## Mus musculus Atp7a, Copper-transporting ATPase 1

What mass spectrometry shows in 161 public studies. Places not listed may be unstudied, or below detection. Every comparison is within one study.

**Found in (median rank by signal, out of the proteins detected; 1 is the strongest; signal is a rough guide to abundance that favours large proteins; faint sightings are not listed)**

* alveolar macrophages | no. 540 of 4000 (1 study)
* colon epithelium (Mus musculus with Citrobacter rodentium) | no. 730 of 6300 (1 study)
* B16-F10 cells | no. 1300 of 7400 (1 study)
* colon epithelial cells | no. 1200 of 5800 (4 studies, 710 to 1600)
* MH22a cells | no. 1400 of 6300 (1 study)
* N9 microglia | no. 1800 of 6300 (1 study)
* cortical astrocytes | no. 1800 of 6500 (1 study)
* NSC-34 cells | no. 1800 of 6300 (1 study)
* lung tumor | no. 2000 of 5500 (1 study)
* colon (Mus musculus with Citrobacter rodentium) | no. 1900 of 4700 (1 study)
* 3T3-L1 adipocytes | no. 1600 of 3000 (1 study)
* lung fibroblasts | no. 2500 of 7100 (1 study)
* J774A.1 cells | no. 2400 of 5900 (1 study)
* hepatoma cells | no. 2900 of 8600 (1 study)
* bEnd.3 cells | no. 2300 of 5300 (2 studies, 1700 to 2900)
* bone marrow-derived macrophages | no. 2500 of 6300 (5 studies, 1700 to 4000)
* embryo head | no. 2700 of 7400 (1 study)
* kidney | no. 2400 of 5800 (12 studies, middle half 2100 to 3500)
* cancer-associated fibroblasts | no. 2400 of 5500 (1 study)
* colon | no. 2900 of 8200 (4 studies, 1700 to 4700)
* glomerulus | no. 2600 of 6100 (3 studies, 570 to 3000)
* cultured microglia | no. 2800 of 7000 (1 study)
* ML-1 cells | no. 2800 of 7000 (1 study)
* NIH-3T3 cells | no. 2800 of 6800 (1 study)
* spinal cord macrophages | no. 3100 of 8400 (1 study)
* B16 cells | no. 2600 of 5600 (1 study)
* small intestine epithelium | no. 2300 of 4200 (2 studies, 1400 to 3200)
* gastric epithelial cells | no. 2300 of 4400 (1 study)
* liver sinusoidal endothelial cells | no. 2900 of 6500 (1 study)
* visceral adipose tissue | no. 3300 of 8700 (1 study)
* preosteoclasts | no. 2700 of 5600 (1 study)
* somites | no. 3100 of 7500 (1 study)
* jejunum | no. 3000 of 6700 (2 studies, 1700 to 4300)
* pancreatic cancer cells | no. 3100 of 7100 (1 study)
* podocytes | no. 3100 of 7400 (1 study)
* subcutaneous adipose tissue | no. 3400 of 8700 (1 study)
* spermatocytes | no. 3200 of 7000 (1 study)
* anterior presomitic mesoderm | no. 3300 of 7500 (1 study)
* testis | no. 3300 of 7200 (3 studies, 2900 to 4700)
* brain endothelial cells | no. 2900 of 5500 (3 studies, 1900 to 3400)
* forebrain | no. 3400 of 7600 (1 study)
* liver-recruited macrophages | no. 2700 of 4600 (1 study)
* posterior presomitic mesoderm | no. 3500 of 7400 (1 study)
* Hepa 1-6 cells | no. 3600 of 7800 (1 study)
* Neuro-2a cells | no. 3500 of 7200 (2 studies, 2200 to 4700)
* brown adipose tissue | no. 3700 of 7900 (1 study)
* kidney tubules | no. 3200 of 6100 (2 studies, 2900 to 3600)
* distal colon | no. 3300 of 6000 (1 study)
* BV-2 cells | no. 3300 of 6000 (3 studies, 1500 to 3900)
* glomeruli | no. 4200 of 9700 (1 study)
* embryonic fibroblasts | no. 3600 of 7200 (6 studies, 580 to 5700)
* intestinal crypts | no. 2700 of 4100 (1 study)
* microglia | no. 3400 of 6200 (5 studies, 1900 to 4800)
* liver | no. 3600 of 6800 (4 studies, 3100 to 4400)
* pericytes | no. 3100 of 5000 (1 study)
* ileum | no. 3500 of 6100 (1 study)
* pancreatic islets | no. 4100 of 8400 (3 studies, 3400 to 4800)
* hepatocytes | no. 3900 of 7700 (2 studies, 3700 to 4100)
* E0771 cells | no. 3500 of 6000 (1 study)
* MEF cells | no. 3200 of 5100 (1 study)
* cortical GFP-negative cells | no. 3100 of 4700 (1 study)
* IMG microglial cells | no. 4000 of 7700 (2 studies, 3900 to 4200)
* stomach | no. 3800 of 7100 (1 study)
* lung | no. 3800 of 6600 (8 studies, middle half 3100 to 4100)
* paw skin | no. 3900 of 6900 (2 studies, 3700 to 4100)
* large intestine | no. 4000 of 7300 (1 study)
* intestinal epithelial cells | no. 4100 of 7300 (1 study)
* ovary | no. 4100 of 6900 (2 studies)
* CD4+ T cells | no. 4300 of 7500 (2 studies, 4200 to 4400)
* MutuDC cells | no. 4000 of 6400 (1 study)
* RAW264.7 cells | no. 3900 of 6200 (1 study)
* embryonic stem cells | no. 4200 of 7000 (6 studies, 2700 to 5700)
* gonadal white adipocytes | no. 4400 of 7600 (1 study)
* striatum | no. 4700 of 8800 (1 study)
* MIN6 cells | no. 4600 of 8300 (1 study)
* proximal colon | no. 3900 of 5900 (1 study)
* C2C12 cells | no. 4400 of 7200 (1 study)
* head | no. 4000 of 5800 (1 study)
* brain | no. 4900 of 8500 (4 studies, 2900 to 6000)
* thoracic aorta | no. 4800 of 7900 (1 study)
* pluripotent stem cells | no. 4600 of 7000 (1 study)
* cortex | no. 4500 of 6700 (1 study)
* hippocampus | no. 5000 of 7600 (2 studies, 4600 to 5500)
* B cells | no. 5000 of 7500 (1 study)
* spermatogonia | no. 5000 of 7300 (1 study)
* fibroblasts | no. 5200 of 7900 (1 study)
* intestine | no. 5500 of 8000 (1 study)

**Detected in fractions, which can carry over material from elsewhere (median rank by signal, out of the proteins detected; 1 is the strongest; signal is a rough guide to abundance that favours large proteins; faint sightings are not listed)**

* B16-F1 cells, extracellular vesicles | no. 58 of 1500 (1 study)
* B16-F1R2 cells, extracellular vesicles | no. 79 of 1500 (1 study)
* COPI vesicles | no. 92 of 560 (1 study)
* B16-F10 cells, extracellular vesicles | no. 170 of 1400 (2 studies, 120 to 210)
* M1 myeloid leukemia cells, cell surface | no. 150 of 800 (1 study)
* embryonic stem cells, cell surface | no. 220 of 1000 (1 study)
* intestine, integral membranes | no. 350 of 1900 (1 study)
* brain endothelial cells, extracellular vesicles | no. 1100 of 4900 (1 study)
* small intestinal epithelial cells, membranes | no. 1500 of 6400 (1 study)
* bone marrow, membranes | no. 2600 of 8900 (1 study)

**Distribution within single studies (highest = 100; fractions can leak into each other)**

* kidney 100, brain 55, liver 36
* cultured microglia 100, BV-2 cells 95, microglia 21
* kidney 100, liver 55, brain 52
* fractions of 4T1 cells: small extracellular vesicles 100, large extracellular vesicles 57, 2800 g pellet 49, blebbisomes 45, down to motile vesicles 33

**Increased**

* TLR9 ligand added vs none, in wild-type B cells stimulated with anti-IgM and anti-CD40 — splenic CD23+ B cells from mice, purified and stimulated in vitro — 1.4× (n=4)
* CYLD-deficient vs wild-type, day 3 of reprogramming — mouse embryonic fibroblasts and early iPSC colonies during reprogramming with Yamanaka factors — 2.3× (n=3)
* CYLD-deficient vs wild-type, day 4 of reprogramming — mouse embryonic fibroblasts and early iPSC colonies during reprogramming with Yamanaka factors — 1.7× (n=3)
* day 3 vs day 0 of reprogramming, CYLD-deficient — mouse embryonic fibroblasts and early iPSC colonies during reprogramming with Yamanaka factors — 1.9× (n=3)
* medium from Atg7 knockout adipocytes vs medium from wild type adipocytes, both on high-fat diet — medium conditioned for 24 h by gonadal white adipose tissue adipocytes from high-fat-diet-fed mice — 1.9× (n=4)
* CCl4 vs olive oil control — liver of male C57BL/6 mice — 1.3× (n=3)
* hepatocyte-specific Atg7 knockout vs control — cytoplasmic fraction of livers from 3-month-old C57BL/6 mice — 2.8×
* IL-4 and IL-33 vs untreated — cultured primary mouse mast cells — 1.8× (n=4)
* IgE, IL-4 and IL-33 vs untreated — cultured primary mouse mast cells — 1.8× (n=4)
* osmotic stress (sucrose 450 mosm/L, 24 h) vs control medium, both mock transfected — mouse embryonic fibroblast (MEF) cells — 1.9× (n=5)
* osmotic stress (sucrose 450 mosm/L, 24 h) vs control medium, both Bpgm knockdown — mouse embryonic fibroblast (MEF) cells — 2.2× (n=5)
* CpG vs mock — MutuDC dendritic cell line from mouse — 1.5× (n=3)
* bafilomycin A1 vs mock — MutuDC dendritic cell line from mouse — 1.8× (n=3)
* IFN-γ and LPS (24 h) vs untreated — mouse RAW264.7 macrophage cell line — 2.6× (n=3, technical repeats)
* IFN-γ activation vs resting — phagosomes isolated from RAW264.7 mouse macrophages — 3.5× (n=3)

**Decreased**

* rapamycin vs no rapamycin, both with anti-IgM + anti-CD40 + IL-4 — primary B cells from mouse lymph nodes, activated in culture — quantified only in IgM+CD40+IL-4 (n=3)
* Zbed6 knockout vs wild type — C2C12 mouse myoblast cells — 1.5×
* Igf2 GGCT motif deletion vs wild type — C2C12 mouse myoblast cell lysates — 2×
* Clpp knockout vs control, both with non-targeting siRNA — immortalized mouse embryonic fibroblasts — quantified only in control (n=3)
* Lonp1 siRNA knockdown (48 h) vs non-targeting siRNA — immortalized mouse embryonic fibroblasts — quantified only in control (n=3)
* Clpp knockout plus Lonp1 knockdown vs control — immortalized mouse embryonic fibroblasts — quantified only in control (n=3)
* 48 h of epiblast-like cell induction vs untreated — mouse embryonic stem cells (E14TG2a) differentiated towards epiblast-like cells — 1.9× (n=4)
* 72 h of epiblast-like cell induction vs untreated — mouse embryonic stem cells (E14TG2a) differentiated towards epiblast-like cells — 1.8× (n=4)
* XO vs XX wild type — female 1.8 XX mouse embryonic stem cells — quantified only in XX wild type (n=6)
* LPS (100 ng/ml, 24 h) vs untrained — macrophages differentiated in culture from mouse Hoxb8 progenitors with M-CSF — 1.5× (n=4)
* poly(I:C) (10 µg/ml, 24 h) vs untrained — macrophages differentiated in culture from mouse Hoxb8 progenitors with M-CSF — 1.7× (n=4)
* Ndufs4 knockout vs non-targeting control — allograft tumors of mouse melanoma cells grown in C57BL/6 mice — 2.1× (n=4)

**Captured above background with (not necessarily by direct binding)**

* FZD4-BioID pull-down vs GFP-BioID pull-down — streptavidin pull-downs of V5-FZD4-BioID from mouse bEnd.3 brain endothelial cells vs streptavidin pull-downs of GFP-BioID from mouse bEnd.3 brain endothelial cells — 19× (n=2)
* hydroxylamine-treated vs no-hydroxylamine control, untreated cells — acyl-biotin exchange pull-downs from immortalized mouse bone marrow-derived macrophages — quantified only in untreated HA+ (n=3)
* hydroxylamine-treated vs no-hydroxylamine control, LPS-stimulated cells — acyl-biotin exchange pull-downs from immortalized mouse bone marrow-derived macrophages — quantified only in LPS HA+ (n=3)
* gamma1-COP-ultraID pull-down vs Ago2-ultraID pull-down, mock-treated — streptavidin pull-downs from mouse P19 cells expressing gamma1-COP-ultraID vs streptavidin pull-downs from mouse P19 cells expressing ultraID-Ago2 — quantified only in gamma1-COP mock (n=3)
* Anxa1-Cre APEX2 pull-down vs Cre-negative control, Lrrk2 G2019S vehicle — streptavidin pull-downs of APEX2-biotinylated proteins from the striatum of adult mice with Anxa1-Cre-targeted dopamine axons — quantified only in G2019S vehicle (n=3)
* Anxa1-Cre APEX2 pull-down vs Cre-negative control, Lrrk2 G2019S vehicle — streptavidin pull-downs of APEX2-biotinylated proteins from the substantia nigra pars compacta of adult mice with Anxa1-Cre-targeted dopamine neurons — quantified only in G2019S vehicle (n=3)

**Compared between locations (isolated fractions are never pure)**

* MoVes vs small EVs — extracellular vesicles from mouse 4T1 breast cancer cells — 2.4× lower (n=3)
* MoVes vs large EVs — extracellular vesicles from mouse 4T1 breast cancer cells — 1.8× lower (n=3)
* kidney vs brain — Mus musculus — 1.8× higher (n=2)
* kidney vs brain — Mus musculus — 1.9× higher (n=2)
* liver vs brain — Mus musculus — 1.5× lower (n=2)

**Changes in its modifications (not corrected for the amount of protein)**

* S1454 phosphorylation (Q64430): dexamethasone vs untreated, both insulin-stimulated — mouse 3T3-L1 adipocytes differentiated in culture — 1.9× lower (n=4)
* S1457 phosphorylation (Q64430): JAK2 V617F vs wild-type JAK2, both untreated — mouse Ba/F3 pro-B cells expressing JAK2 — 3.3× higher (n=4)
* S1460 phosphorylation (Q64430): JAK2 V617F vs wild-type JAK2, both untreated — mouse Ba/F3 pro-B cells expressing JAK2 — 2.6× higher (n=4)
* S1464 phosphorylation (Q64430): dexamethasone vs untreated, both insulin-stimulated — mouse 3T3-L1 adipocytes differentiated in culture — 1.6× lower (n=4)
* S270 phosphorylation (Q64430): BCNU and auranofin (2 h) vs untreated, both stimulated with insulin — 3T3-L1 adipocytes differentiated in culture from fibroblasts — 2.5× higher (n=4)
* S270 phosphorylation (Q64430): Fgfr2 lacking exon 18 overexpression vs GFP — mouse NMuMG mammary epithelial cells stably expressing the indicated construct — quantified only in Fgfr2-dE18 (n=4)
* S272 phosphorylation (Q64430): 450 mOsm/l medium vs 350 mOsm/l control, both at 37 °C — quiescent primary lung fibroblasts from mice, grown to confluence in culture — 1.8× higher (n=2)
* S357 phosphorylation (Q64430): insulin (100 nM, 10 min) vs no insulin, in MPQ-treated cells — mouse 3T3-L1 adipocytes differentiated in culture — 3.6× higher (n=4)
* S357 phosphorylation (Q64430): 4OHT induction of cRAF-ErT2 (2 h) vs non-induced, both with DMSO — Erk1-knockout, Erk2-null mouse embryonic stem cells expressing analogue-sensitive Erk2 Q103A and inducible cRAF-ErT2 — 1.4× higher (n=3)
* Y244 phosphotyrosine (Q64430): Fgfr2 lacking exon 18 vs full-length Fgfr2 — mouse NMuMG mammary epithelial cells stably expressing the indicated construct — 1.9× higher (n=3)